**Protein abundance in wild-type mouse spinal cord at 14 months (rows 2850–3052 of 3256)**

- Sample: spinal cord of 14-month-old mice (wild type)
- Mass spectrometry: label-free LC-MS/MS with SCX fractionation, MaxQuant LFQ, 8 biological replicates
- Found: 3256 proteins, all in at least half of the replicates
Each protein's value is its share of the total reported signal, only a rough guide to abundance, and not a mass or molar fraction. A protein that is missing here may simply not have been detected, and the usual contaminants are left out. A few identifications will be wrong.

{"Symbol": "Atp6ap1", "Protein": "V-type proton ATPase subunit S1", "Abundance (ppm)": 16, "Found in": "8/8"}
{"Symbol": "Atp8a2", "Protein": "Phospholipid-transporting ATPase IB", "Abundance (ppm)": 16, "Found in": "7/8"}
{"Symbol": "Lars2", "Protein": "Probable leucine--tRNA ligase, mitochondrial", "Abundance (ppm)": 16, "Found in": "7/8"}
{"Symbol": "Vamp4", "Protein": "Vesicle-associated membrane protein 4", "Abundance (ppm)": 16, "Found in": "7/8"}
{"Symbol": "Lyplal1", "Protein": "Lysophospholipase-like protein 1", "Abundance (ppm)": 16, "Found in": "6/8"}
{"Symbol": "Carmil1", "Protein": "F-actin-uncapping protein LRRC16A", "Abundance (ppm)": 16, "Found in": "8/8"}
{"Symbol": "Gpld1", "Protein": "Phosphatidylinositol-glycan-specific phospholipase D", "Abundance (ppm)": 15, "Found in": "7/8"}
{"Symbol": "Sart3", "Protein": "Spliceosome associated factor 3, U4/U6 recycling protein", "Abundance (ppm)": 15, "Found in": "4/8"}
{"Symbol": "Fnbp1l", "Protein": "Formin-binding protein 1-like", "Abundance (ppm)": 15, "Found in": "7/8"}
{"Symbol": "Dock7", "Protein": "Dedicator of cytokinesis protein 7", "Abundance (ppm)": 15, "Found in": "7/8"}
{"Symbol": "5031439G07Rik", "Protein": "Uncharacterized protein KIAA0930 homolog", "Abundance (ppm)": 15, "Found in": "5/8"}
{"Symbol": "Msi2", "Protein": "RNA-binding protein Musashi homolog 2", "Abundance (ppm)": 15, "Found in": "7/8"}
{"Symbol": "Dock5", "Protein": "Dedicator of cytokinesis protein 5", "Abundance (ppm)": 15, "Found in": "6/8"}
{"Symbol": "Mtfp1", "Protein": "Mitochondrial fission process protein 1", "Abundance (ppm)": 15, "Found in": "5/8"}
{"Symbol": "Fads1", "Protein": "Acyl-CoA (8-3)-desaturase", "Abundance (ppm)": 15, "Found in": "5/8"}
{"Symbol": "Arfgef3", "Protein": "Brefeldin A-inhibited guanine nucleotide-exchange protein 3", "Abundance (ppm)": 15, "Found in": "5/8"}
{"Symbol": "Rimkla", "Protein": "N-acetylaspartylglutamate synthase A", "Abundance (ppm)": 15, "Found in": "5/8"}
{"Symbol": "Mpp3", "Protein": "MAGUK p55 subfamily member 3", "Abundance (ppm)": 15, "Found in": "6/8"}
{"Symbol": "Rasa1", "Protein": "Ras GTPase-activating protein 1", "Abundance (ppm)": 15, "Found in": "8/8"}
{"Symbol": "Txn2", "Protein": "Thioredoxin, mitochondrial", "Abundance (ppm)": 15, "Found in": "5/8"}
{"Symbol": "Dhdh", "Protein": "Trans-1,2-dihydrobenzene-1,2-diol dehydrogenase", "Abundance (ppm)": 15, "Found in": "8/8"}
{"Symbol": "Vmp1", "Protein": "Vacuole membrane protein 1", "Abundance (ppm)": 15, "Found in": "6/8"}
{"Symbol": "Flii", "Protein": "Protein flightless-1 homolog", "Abundance (ppm)": 15, "Found in": "7/8"}
{"Symbol": "Pik3r4", "Protein": "Phosphoinositide 3-kinase regulatory subunit 4", "Abundance (ppm)": 15, "Found in": "6/8"}
{"Symbol": "Ccdc91", "Protein": "Coiled-coil domain-containing protein 91", "Abundance (ppm)": 15, "Found in": "6/8"}
{"Symbol": "Bola1", "Protein": "BolA-like protein 1", "Abundance (ppm)": 15, "Found in": "5/8"}
{"Symbol": "Gna12", "Protein": "Guanine nucleotide-binding protein subunit alpha-12", "Abundance (ppm)": 15, "Found in": "6/8"}
{"Symbol": "Prkab2", "Protein": "5'-AMP-activated protein kinase subunit beta-2", "Abundance (ppm)": 15, "Found in": "4/8"}
{"Symbol": "Arih1", "Protein": "E3 ubiquitin-protein ligase ARIH1", "Abundance (ppm)": 15, "Found in": "7/8"}
{"Symbol": "Jam2", "Protein": "Junctional adhesion molecule B", "Abundance (ppm)": 15, "Found in": "6/8"}
{"Symbol": "Umps", "Protein": "Uridine 5'-monophosphate synthase", "Abundance (ppm)": 15, "Found in": "6/8"}
{"Symbol": "Nsun2", "Protein": "RNA cytosine C(5)-methyltransferase NSUN2", "Abundance (ppm)": 15, "Found in": "8/8"}
{"Symbol": "Ptcd3", "Protein": "Small ribosomal subunit protein mS39", "Abundance (ppm)": 15, "Found in": "4/8"}
{"Symbol": "Grm5", "Protein": "Metabotropic glutamate receptor 5", "Abundance (ppm)": 15, "Found in": "5/8"}
{"Symbol": "Necap2", "Protein": "Adaptin ear-binding coat-associated protein 2", "Abundance (ppm)": 15, "Found in": "6/8"}
{"Symbol": "Mrpl49", "Protein": "Large ribosomal subunit protein mL49", "Abundance (ppm)": 15, "Found in": "8/8"}
{"Symbol": "Ubr3", "Protein": "E3 ubiquitin-protein ligase UBR3", "Abundance (ppm)": 14, "Found in": "6/8"}
{"Symbol": "Lpp", "Protein": "Lipoma-preferred partner homolog", "Abundance (ppm)": 14, "Found in": "5/8"}
{"Symbol": "Mix23", "Protein": "Protein MIX23", "Abundance (ppm)": 14, "Found in": "6/8"}
{"Symbol": "H13", "Protein": "Histocompatibility 13", "Abundance (ppm)": 14, "Found in": "4/8"}
{"Symbol": "Lsm6", "Protein": "U6 snRNA-associated Sm-like protein LSm6", "Abundance (ppm)": 14, "Found in": "4/8"}
{"Symbol": "Cdc37l1", "Protein": "Hsp90 co-chaperone Cdc37-like 1", "Abundance (ppm)": 14, "Found in": "6/8"}
{"Symbol": "Nubp2", "Protein": "Cytosolic Fe-S cluster assembly factor NUBP2", "Abundance (ppm)": 14, "Found in": "4/8"}
{"Symbol": "Ggt1", "Protein": "Glutathione hydrolase 1 proenzyme", "Abundance (ppm)": 14, "Found in": "6/8"}
{"Symbol": "Pcbd2", "Protein": "Pterin-4-alpha-carbinolamine dehydratase 2", "Abundance (ppm)": 14, "Found in": "4/8"}
{"Symbol": "Etnppl", "Protein": "Ethanolamine-phosphate phospho-lyase", "Abundance (ppm)": 14, "Found in": "5/8"}
{"Symbol": "Plin4", "Protein": "Perilipin-4", "Abundance (ppm)": 14, "Found in": "8/8"}
{"Symbol": "Katnal1", "Protein": "Katanin p60 ATPase-containing subunit A-like 1", "Abundance (ppm)": 14, "Found in": "5/8"}
{"Symbol": "Entpd2", "Protein": "Ectonucleoside triphosphate diphosphohydrolase 2", "Abundance (ppm)": 14, "Found in": "4/8"}
{"Symbol": "Timm22", "Protein": "Mitochondrial import inner membrane translocase subunit Tim22", "Abundance (ppm)": 14, "Found in": "6/8"}
{"Symbol": "Vps4b", "Protein": "Vacuolar protein sorting-associated protein 4B", "Abundance (ppm)": 14, "Found in": "5/8"}
{"Symbol": "Snrpa1", "Protein": "U2 small nuclear ribonucleoprotein A'", "Abundance (ppm)": 14, "Found in": "7/8"}
{"Symbol": "Itm2c", "Protein": "Integral membrane protein 2C", "Abundance (ppm)": 14, "Found in": "5/8"}
{"Symbol": "Phldb1", "Protein": "Pleckstrin homology-like domain family B member 1", "Abundance (ppm)": 14, "Found in": "8/8"}
{"Symbol": "Bcl2l13", "Protein": "Bcl-2-like protein 13", "Abundance (ppm)": 14, "Found in": "5/8"}
{"Symbol": "Srsf11", "Protein": "Serine and arginine-rich splicing factor 11", "Abundance (ppm)": 14, "Found in": "6/8"}
{"Symbol": "Sec16a", "Protein": "Protein transport protein Sec16A", "Abundance (ppm)": 14, "Found in": "6/8"}
{"Symbol": "Ppat", "Protein": "Amidophosphoribosyltransferase", "Abundance (ppm)": 14, "Found in": "6/8"}
{"Symbol": "Naa50", "Protein": "N-alpha-acetyltransferase 50", "Abundance (ppm)": 14, "Found in": "5/8"}
{"Symbol": "Rp2", "Protein": "Protein XRP2", "Abundance (ppm)": 14, "Found in": "5/8"}
{"Symbol": "Pgs1", "Protein": "CDP-diacylglycerol--glycerol-3-phosphate 3-phosphatidyltransferase, mitochondrial", "Abundance (ppm)": 14, "Found in": "4/8"}
{"Symbol": "Anpep", "Protein": "Aminopeptidase N", "Abundance (ppm)": 14, "Found in": "8/8"}
{"Symbol": "Mlst8", "Protein": "Target of rapamycin complex subunit LST8", "Abundance (ppm)": 14, "Found in": "5/8"}
{"Symbol": "Diras1", "Protein": "GTP-binding protein Di-Ras1", "Abundance (ppm)": 14, "Found in": "5/8"}
{"Symbol": "Vps41", "Protein": "Vacuolar protein sorting-associated protein 41 homolog", "Abundance (ppm)": 14, "Found in": "5/8"}
{"Symbol": "Arfgap3", "Protein": "ADP-ribosylation factor GTPase-activating protein 3", "Abundance (ppm)": 14, "Found in": "6/8"}
{"Symbol": "Iqcb1", "Protein": "IQ calmodulin-binding motif-containing protein 1", "Abundance (ppm)": 14, "Found in": "8/8"}
{"Symbol": "Trim32", "Protein": "E3 ubiquitin-protein ligase TRIM32", "Abundance (ppm)": 14, "Found in": "6/8"}
{"Symbol": "Mdp1", "Protein": "Magnesium-dependent phosphatase 1", "Abundance (ppm)": 14, "Found in": "4/8"}
{"Symbol": "Ankmy2", "Protein": "Ankyrin repeat and MYND domain-containing protein 2", "Abundance (ppm)": 14, "Found in": "6/8"}
{"Symbol": "Ciao2b", "Protein": "Cytosolic iron-sulfur assembly component 2B", "Abundance (ppm)": 14, "Found in": "5/8"}
{"Symbol": "Sms", "Protein": "Spermine synthase", "Abundance (ppm)": 14, "Found in": "4/8"}
{"Symbol": "Snx15", "Protein": "Sorting nexin-15", "Abundance (ppm)": 14, "Found in": "5/8"}
{"Symbol": "Slc25a23", "Protein": "Mitochondrial adenyl nucleotide antiporter SLC25A23", "Abundance (ppm)": 13, "Found in": "8/8"}
{"Symbol": "Olfm1", "Protein": "Noelin", "Abundance (ppm)": 13, "Found in": "4/8"}
{"Symbol": "Eif2b5", "Protein": "Translation initiation factor eIF2B subunit epsilon", "Abundance (ppm)": 13, "Found in": "4/8"}
{"Symbol": "Snrpe", "Protein": "Small nuclear ribonucleoprotein E", "Abundance (ppm)": 13, "Found in": "5/8"}
{"Symbol": "Ate1", "Protein": "Arginyl-tRNA--protein transferase 1", "Abundance (ppm)": 13, "Found in": "6/8"}
{"Symbol": "Gmppa", "Protein": "Mannose-1-phosphate guanylyltransferase regulatory subunit alpha", "Abundance (ppm)": 13, "Found in": "5/8"}
{"Symbol": "Dlgap3", "Protein": "Disks large-associated protein 3", "Abundance (ppm)": 13, "Found in": "5/8"}
{"Symbol": "Tcof1", "Protein": "Treacle protein", "Abundance (ppm)": 13, "Found in": "8/8"}
{"Symbol": "Pip4k2c", "Protein": "Phosphatidylinositol 5-phosphate 4-kinase type-2 gamma", "Abundance (ppm)": 13, "Found in": "4/8"}
{"Symbol": "Tmed2", "Protein": "Transmembrane emp24 domain-containing protein 2", "Abundance (ppm)": 13, "Found in": "7/8"}
{"Symbol": "Hdgfl2", "Protein": "Hepatoma-derived growth factor-related protein 2", "Abundance (ppm)": 13, "Found in": "6/8"}
{"Symbol": "Ubl7", "Protein": "Ubiquitin-like protein 7", "Abundance (ppm)": 13, "Found in": "6/8"}
{"Symbol": "Cryl1", "Protein": "Lambda-crystallin homolog", "Abundance (ppm)": 13, "Found in": "5/8"}
{"Symbol": "Rps6ka2", "Protein": "Ribosomal protein S6 kinase alpha-2", "Abundance (ppm)": 13, "Found in": "5/8"}
{"Symbol": "Tbc1d5", "Protein": "TBC1 domain family member 5", "Abundance (ppm)": 13, "Found in": "8/8"}
{"Symbol": "Hecw1", "Protein": "E3 ubiquitin-protein ligase HECW1", "Abundance (ppm)": 13, "Found in": "5/8"}
{"Symbol": "Golga2", "Protein": "Golgin subfamily A member 2", "Abundance (ppm)": 13, "Found in": "8/8"}
{"Symbol": "Pir", "Protein": "Pirin", "Abundance (ppm)": 13, "Found in": "6/8"}
{"Symbol": "Dym", "Protein": "Dymeclin", "Abundance (ppm)": 13, "Found in": "5/8"}
{"Symbol": "Tm9sf4", "Protein": "Transmembrane 9 superfamily member 4", "Abundance (ppm)": 13, "Found in": "4/8"}
{"Symbol": "Prelp", "Protein": "Prolargin", "Abundance (ppm)": 13, "Found in": "4/8"}
{"Symbol": "Myo1c", "Protein": "Unconventional myosin-Ic", "Abundance (ppm)": 13, "Found in": "6/8"}
{"Symbol": "Gabbr1", "Protein": "Gamma-aminobutyric acid type B receptor subunit 1", "Abundance (ppm)": 13, "Found in": "6/8"}
{"Symbol": "U2surp", "Protein": "U2 snRNP-associated SURP motif-containing protein", "Abundance (ppm)": 13, "Found in": "4/8"}
{"Symbol": "Mybbp1a", "Protein": "Myb-binding protein 1A", "Abundance (ppm)": 13, "Found in": "5/8"}
{"Symbol": "Prrc2b", "Protein": "Proline-rich coiled-coil 2B", "Abundance (ppm)": 13, "Found in": "8/8"}
{"Symbol": "Gatad2b", "Protein": "Transcriptional repressor p66-beta", "Abundance (ppm)": 13, "Found in": "4/8"}
{"Symbol": "Vps37c", "Protein": "Vacuolar protein sorting-associated protein 37C", "Abundance (ppm)": 13, "Found in": "4/8"}
{"Symbol": "F2", "Protein": "Prothrombin", "Abundance (ppm)": 13, "Found in": "6/8"}
{"Symbol": "Smcr8", "Protein": "Guanine nucleotide exchange protein SMCR8", "Abundance (ppm)": 13, "Found in": "6/8"}
{"Symbol": "Ric8a", "Protein": "Chaperone Ric-8A", "Abundance (ppm)": 13, "Found in": "6/8"}
{"Symbol": "Pxn", "Protein": "Paxillin", "Abundance (ppm)": 13, "Found in": "6/8"}
{"Symbol": "Il6st", "Protein": "Interleukin-6 receptor subunit beta", "Abundance (ppm)": 13, "Found in": "7/8"}
{"Symbol": "Tbcc", "Protein": "Tubulin-specific chaperone C", "Abundance (ppm)": 13, "Found in": "6/8"}
{"Symbol": "Serpina6", "Protein": "Corticosteroid-binding globulin", "Abundance (ppm)": 13, "Found in": "8/8"}
{"Symbol": "Prps2", "Protein": "Ribose-phosphate pyrophosphokinase 2", "Abundance (ppm)": 13, "Found in": "5/8"}
{"Symbol": "Capn5", "Protein": "Calpain-5", "Abundance (ppm)": 13, "Found in": "5/8"}
{"Symbol": "Uck1", "Protein": "Uridine-cytidine kinase 1", "Abundance (ppm)": 12, "Found in": "5/8"}
{"Symbol": "Galk1", "Protein": "Galactokinase", "Abundance (ppm)": 12, "Found in": "7/8"}
{"Symbol": "Pcdh9", "Protein": "Protocadherin 9", "Abundance (ppm)": 12, "Found in": "5/8"}
{"Symbol": "Kcnq2", "Protein": "Potassium voltage-gated channel subfamily KQT member 2", "Abundance (ppm)": 12, "Found in": "6/8"}
{"Symbol": "Adck1", "Protein": "AarF domain-containing protein kinase 1", "Abundance (ppm)": 12, "Found in": "5/8"}
{"Symbol": "Ppp1r13b", "Protein": "Apoptosis-stimulating of p53 protein 1", "Abundance (ppm)": 12, "Found in": "8/8"}
{"Symbol": "Apc", "Protein": "Adenomatous polyposis coli protein", "Abundance (ppm)": 12, "Found in": "8/8"}
{"Symbol": "Ddx42", "Protein": "ATP-dependent RNA helicase DDX42", "Abundance (ppm)": 12, "Found in": "6/8"}
{"Symbol": "Pter", "Protein": "N-acetyltaurine hydrolase", "Abundance (ppm)": 12, "Found in": "8/8"}
{"Symbol": "Bcs1l", "Protein": "Mitochondrial chaperone BCS1", "Abundance (ppm)": 12, "Found in": "6/8"}
{"Symbol": "Gtf2i", "Protein": "General transcription factor II-I", "Abundance (ppm)": 12, "Found in": "6/8"}
{"Symbol": "Nhlrc2", "Protein": "NHL repeat-containing protein 2", "Abundance (ppm)": 12, "Found in": "5/8"}
{"Symbol": "Ppfibp2", "Protein": "Liprin-beta-2", "Abundance (ppm)": 12, "Found in": "5/8"}
{"Symbol": "Mpdz", "Protein": "Multiple PDZ domain protein", "Abundance (ppm)": 12, "Found in": "5/8"}
{"Symbol": "Mrpl1", "Protein": "Large ribosomal subunit protein uL1m", "Abundance (ppm)": 12, "Found in": "6/8"}
{"Symbol": "Srsf10", "Protein": "Serine/arginine-rich splicing factor 10", "Abundance (ppm)": 12, "Found in": "5/8"}
{"Symbol": "Trpm3", "Protein": "Transient receptor potential cation channel subfamily M member 3", "Abundance (ppm)": 12, "Found in": "7/8"}
{"Symbol": "Sema4d", "Protein": "Semaphorin-4D", "Abundance (ppm)": 12, "Found in": "4/8"}
{"Symbol": "Epb42", "Protein": "Protein 4.2", "Abundance (ppm)": 12, "Found in": "6/8"}
{"Symbol": "Pard3", "Protein": "Partitioning defective 3 homolog", "Abundance (ppm)": 12, "Found in": "7/8"}
{"Symbol": "Iqgap1", "Protein": "Ras GTPase-activating-like protein IQGAP1", "Abundance (ppm)": 12, "Found in": "8/8"}
{"Symbol": "Pgam5", "Protein": "Serine/threonine-protein phosphatase PGAM5, mitochondrial", "Abundance (ppm)": 12, "Found in": "4/8"}
{"Symbol": "Tubg1/Tubg2", "Protein": "Tubulin gamma-1 chain", "Abundance (ppm)": 12, "Found in": "4/8"}
{"Symbol": "Rpl35", "Protein": "Large ribosomal subunit protein uL29", "Abundance (ppm)": 12, "Found in": "4/8"}
{"Symbol": "Timm10b", "Protein": "Mitochondrial import inner membrane translocase subunit Tim10 B", "Abundance (ppm)": 12, "Found in": "5/8"}
{"Symbol": "Mycbp2", "Protein": "E3 ubiquitin-protein ligase MYCBP2", "Abundance (ppm)": 12, "Found in": "6/8"}
{"Symbol": "Chil3", "Protein": "Chitinase-like protein 3", "Abundance (ppm)": 12, "Found in": "4/8"}
{"Symbol": "Spon1", "Protein": "Spondin-1", "Abundance (ppm)": 12, "Found in": "5/8"}
{"Symbol": "A2m", "Protein": "Alpha-2-macroglobulin-P", "Abundance (ppm)": 12, "Found in": "4/8"}
{"Symbol": "Tubgcp2", "Protein": "Gamma-tubulin complex component 2", "Abundance (ppm)": 12, "Found in": "5/8"}
{"Symbol": "Kif13b", "Protein": "Kinesin-like protein", "Abundance (ppm)": 12, "Found in": "8/8"}
{"Symbol": "Atp6ap2", "Protein": "Renin receptor", "Abundance (ppm)": 12, "Found in": "5/8"}
{"Symbol": "Csad", "Protein": "Cysteine sulfinic acid decarboxylase", "Abundance (ppm)": 11, "Found in": "4/8"}
{"Symbol": "Ube2z", "Protein": "Ubiquitin-conjugating enzyme E2 Z", "Abundance (ppm)": 11, "Found in": "4/8"}
{"Symbol": "Lzic", "Protein": "Protein LZIC", "Abundance (ppm)": 11, "Found in": "4/8"}
{"Symbol": "Syt6", "Protein": "Synaptotagmin-6", "Abundance (ppm)": 11, "Found in": "5/8"}
{"Symbol": "Tbc1d15", "Protein": "TBC1 domain family member 15", "Abundance (ppm)": 11, "Found in": "4/8"}
{"Symbol": "Scfd2", "Protein": "Sec1 family domain-containing protein 2", "Abundance (ppm)": 11, "Found in": "4/8"}
{"Symbol": "Nck1", "Protein": "SH2/SH3 adapter protein Nck1", "Abundance (ppm)": 11, "Found in": "5/8"}
{"Symbol": "Hmgb3", "Protein": "High mobility group protein B3", "Abundance (ppm)": 11, "Found in": "5/8"}
{"Symbol": "Tanc2", "Protein": "Protein TANC2", "Abundance (ppm)": 11, "Found in": "5/8"}
{"Symbol": "Ppox", "Protein": "Protoporphyrinogen oxidase", "Abundance (ppm)": 11, "Found in": "6/8"}
{"Symbol": "Gng11", "Protein": "Guanine nucleotide-binding protein G(I)/G(S)/G(O) subunit gamma-11", "Abundance (ppm)": 11, "Found in": "6/8"}
{"Symbol": "Wfs1", "Protein": "Wolframin", "Abundance (ppm)": 11, "Found in": "5/8"}
{"Symbol": "Ralgapa1", "Protein": "Ral GTPase activating protein, alpha subunit 1", "Abundance (ppm)": 11, "Found in": "8/8"}
{"Symbol": "Vps37a", "Protein": "Vacuolar protein sorting-associated protein 37A", "Abundance (ppm)": 11, "Found in": "4/8"}
{"Symbol": "Rcan2", "Protein": "Calcipressin-2", "Abundance (ppm)": 11, "Found in": "7/8"}
{"Symbol": "Iqsec2", "Protein": "IQ motif and SEC7 domain-containing protein 2", "Abundance (ppm)": 11, "Found in": "5/8"}
{"Symbol": "Slc25a27", "Protein": "Mitochondrial uncoupling protein 4", "Abundance (ppm)": 11, "Found in": "5/8"}
{"Symbol": "Rdh14", "Protein": "Retinol dehydrogenase 14", "Abundance (ppm)": 11, "Found in": "5/8"}
{"Symbol": "Bdh2", "Protein": "Dehydrogenase/reductase SDR family member 6", "Abundance (ppm)": 11, "Found in": "4/8"}
{"Symbol": "Mtmr6", "Protein": "Phosphatidylinositol-3,5-bisphosphate 3-phosphatase MTMR6", "Abundance (ppm)": 11, "Found in": "5/8"}
{"Symbol": "Serpine2", "Protein": "Glia-derived nexin", "Abundance (ppm)": 11, "Found in": "6/8"}
{"Symbol": "Ppcs", "Protein": "Phosphopantothenate--cysteine ligase", "Abundance (ppm)": 11, "Found in": "4/8"}
{"Symbol": "Ano10", "Protein": "Anoctamin-10", "Abundance (ppm)": 11, "Found in": "4/8"}
{"Symbol": "Rras", "Protein": "Ras-related protein R-Ras", "Abundance (ppm)": 11, "Found in": "4/8"}
{"Symbol": "Mettl26", "Protein": "Methyltransferase-like 26", "Abundance (ppm)": 11, "Found in": "4/8"}
{"Symbol": "Apbb1", "Protein": "Amyloid beta precursor protein binding family B member 1", "Abundance (ppm)": 11, "Found in": "4/8"}
{"Symbol": "Acsl1", "Protein": "Long-chain-fatty-acid--CoA ligase 1", "Abundance (ppm)": 11, "Found in": "4/8"}
{"Symbol": "Bag1", "Protein": "BAG family molecular chaperone regulator 1", "Abundance (ppm)": 11, "Found in": "5/8"}
{"Symbol": "Ufl1", "Protein": "E3 UFM1-protein ligase 1", "Abundance (ppm)": 11, "Found in": "6/8"}
{"Symbol": "Itgb5", "Protein": "Integrin beta-5", "Abundance (ppm)": 11, "Found in": "4/8"}
{"Symbol": "Gid8", "Protein": "Glucose-induced degradation protein 8 homolog", "Abundance (ppm)": 11, "Found in": "4/8"}
{"Symbol": "Rab9a", "Protein": "Ras-related protein Rab-9A", "Abundance (ppm)": 11, "Found in": "5/8"}
{"Symbol": "Hrg", "Protein": "Histidine-rich glycoprotein", "Abundance (ppm)": 11, "Found in": "4/8"}
{"Symbol": "Ctnnbl1", "Protein": "Beta-catenin-like protein 1", "Abundance (ppm)": 11, "Found in": "5/8"}
{"Symbol": "Ndufa11", "Protein": "NADH dehydrogenase [ubiquinone] 1 alpha subcomplex subunit 11", "Abundance (ppm)": 11, "Found in": "4/8"}
{"Symbol": "Pnn", "Protein": "Pinin", "Abundance (ppm)": 11, "Found in": "4/8"}
{"Symbol": "Rpap3", "Protein": "RNA polymerase II-associated protein 3", "Abundance (ppm)": 11, "Found in": "4/8"}
{"Symbol": "Lsp1", "Protein": "Lymphocyte-specific protein 1", "Abundance (ppm)": 10, "Found in": "6/8"}
{"Symbol": "Cuedc2", "Protein": "CUE domain-containing protein 2", "Abundance (ppm)": 10, "Found in": "7/8"}
{"Symbol": "Kpna1", "Protein": "Importin subunit alpha-5", "Abundance (ppm)": 10, "Found in": "5/8"}
{"Symbol": "Lsm3", "Protein": "U6 snRNA-associated Sm-like protein LSm3", "Abundance (ppm)": 10, "Found in": "7/8"}
{"Symbol": "Dpm1", "Protein": "Dolichol-phosphate mannosyltransferase subunit 1", "Abundance (ppm)": 10, "Found in": "6/8"}
{"Symbol": "Mia2", "Protein": "Melanoma inhibitory activity protein 2", "Abundance (ppm)": 10, "Found in": "6/8"}
{"Symbol": "Fchsd2", "Protein": "F-BAR and double SH3 domains protein 2", "Abundance (ppm)": 10, "Found in": "5/8"}
{"Symbol": "Commd6", "Protein": "COMM domain-containing protein 6", "Abundance (ppm)": 10, "Found in": "5/8"}
{"Symbol": "Ppfia4", "Protein": "Liprin-alpha 4", "Abundance (ppm)": 10, "Found in": "6/8"}
{"Symbol": "Raly", "Protein": "RNA-binding protein Raly", "Abundance (ppm)": 10, "Found in": "5/8"}
{"Symbol": "Plxna1", "Protein": "Plexin-A1", "Abundance (ppm)": 10, "Found in": "4/8"}
{"Symbol": "Mcat", "Protein": "Malonyl-CoA-acyl carrier protein transacylase, mitochondrial", "Abundance (ppm)": 10, "Found in": "4/8"}
{"Symbol": "Mogs", "Protein": "Mannosyl-oligosaccharide glucosidase", "Abundance (ppm)": 10, "Found in": "5/8"}
{"Symbol": "Ppfia1", "Protein": "Ppfia1 protein", "Abundance (ppm)": 10, "Found in": "8/8"}
{"Symbol": "Sart1", "Protein": "U4/U6.U5 tri-snRNP-associated protein 1", "Abundance (ppm)": 10, "Found in": "7/8"}
{"Symbol": "Slc22a23", "Protein": "Solute carrier family 22 member 23", "Abundance (ppm)": 10, "Found in": "4/8"}
{"Symbol": "Gbf1", "Protein": "Golgi-specific brefeldin A-resistance guanine nucleotide exchange factor 1", "Abundance (ppm)": 10, "Found in": "4/8"}
{"Symbol": "Kifap3", "Protein": "Kinesin-associated protein 3", "Abundance (ppm)": 10, "Found in": "5/8"}
{"Symbol": "Mtm1", "Protein": "Myotubularin", "Abundance (ppm)": 10, "Found in": "5/8"}
{"Symbol": "Heatr5b", "Protein": "HEAT repeat-containing protein 5B", "Abundance (ppm)": 10, "Found in": "5/8"}
{"Symbol": "Abcg2", "Protein": "Broad substrate specificity ATP-binding cassette transporter ABCG2", "Abundance (ppm)": 9.9, "Found in": "4/8"}
{"Symbol": "Extl2", "Protein": "Exostosin-like 2", "Abundance (ppm)": 9.9, "Found in": "5/8"}
{"Symbol": "Ube2j1", "Protein": "Ubiquitin-conjugating enzyme E2 J1", "Abundance (ppm)": 9.9, "Found in": "4/8"}
{"Symbol": "Babam1", "Protein": "BRISC and BRCA1-A complex member 1", "Abundance (ppm)": 9.9, "Found in": "5/8"}